**RPS11 (Small ribosomal subunit protein uS17) in Oryctolagus cuniculus**

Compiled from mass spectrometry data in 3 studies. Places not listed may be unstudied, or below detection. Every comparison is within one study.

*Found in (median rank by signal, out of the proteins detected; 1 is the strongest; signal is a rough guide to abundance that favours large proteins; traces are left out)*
liver (Oryctolagus cuniculus with Rabbit haemorrhagic disease virus)  #190 of 1200 (1 study)
liver  #190 of 1100 (1 study)
heart left ventricle  #670 of 4300 (1 study)

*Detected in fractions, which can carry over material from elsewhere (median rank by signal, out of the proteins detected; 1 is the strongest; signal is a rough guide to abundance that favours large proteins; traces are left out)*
brain, extracellular vesicles  #430 of 1600 (1 study)